Ku70 depletion for 6 days in human TREx-293 cells with conditional Ku70 knockout

Endogenous Ku70 (XRCC6) was knocked out in TREx-293 cells, a HEK293 derivative, which survive on a Ku70-HA transgene expressed only in the presence of doxycycline. Removing doxycycline for 6 days depletes Ku70; these cells are compared with the same clone kept on doxycycline for the same time. Ku70 partners with Ku80 to recognise DNA double-strand breaks for non-homologous end-joining. Ku is essential for human cell viability, though in this study the loss of viability was not traced to failed DNA repair or telomere defects.

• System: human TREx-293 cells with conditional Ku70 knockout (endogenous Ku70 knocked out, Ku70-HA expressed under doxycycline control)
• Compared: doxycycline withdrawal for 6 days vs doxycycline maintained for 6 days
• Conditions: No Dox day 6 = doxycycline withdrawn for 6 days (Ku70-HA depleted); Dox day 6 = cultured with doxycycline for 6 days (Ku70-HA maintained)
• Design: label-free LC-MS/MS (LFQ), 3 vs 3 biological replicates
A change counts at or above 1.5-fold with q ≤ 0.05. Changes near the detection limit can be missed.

Of 5143 proteins tested, none was higher and 5 lower in “No Dox day 6” than in “Dox day 6”.

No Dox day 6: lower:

| gene | accession | factor | consistent replicates |
| --- | --- | --- | --- |
| PDE8A | O60658 | 8× | 3/3 |
| XRCC6 | P12956 | 5.3× | 3/3 |
| XRCC5 | P13010 | 5.1× | 3/3 |
| PCM1 | Q15154 | 2× | 3/3 |
| EIF3B | P55884 | 1.8× | 3/3 |

Ku80 (XRCC5) falls almost as much as Ku70, reflecting co-dependence of the heterodimer subunits. The translation initiation factor EIF3B and the centrosomal protein PCM1 are also reduced. Because only the control cells receive doxycycline, which can itself inhibit mitochondrial translation, some differences could reflect the drug rather than Ku loss.